# Metabolites identified in Bacillus subtilis NCIB 3610 monocultures in LB

The undomesticated Bacillus subtilis strain 3610 was grown alone in LB broth and sampled at 24 and 96 hours. These cultures were the single-species reference for a time course of its interaction with a Pseudomonas strain. Compounds were named by matching fragment spectra against public spectral libraries.

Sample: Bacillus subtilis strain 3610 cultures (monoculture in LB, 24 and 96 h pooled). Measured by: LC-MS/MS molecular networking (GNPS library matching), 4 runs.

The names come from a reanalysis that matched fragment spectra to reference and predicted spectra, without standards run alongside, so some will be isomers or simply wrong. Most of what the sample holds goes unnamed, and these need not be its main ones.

molecule	runs identified in
Arginine hexanoyl conjugate	4/4
Cyclo(Trp-Pro)	3/4
Kynurenine	2/4
Lumichrome	2/4
N-Formylkynurenine	2/4

Kynurenine and N-formylkynurenine are both products of tryptophan oxidation, and lumichrome is a breakdown product of riboflavin. An arginine conjugate carrying a hexanoyl chain was also matched, an N-acyl amino acid of the kind bacteria release. Some tryptophan-derived compounds may come partly from peptides in the medium.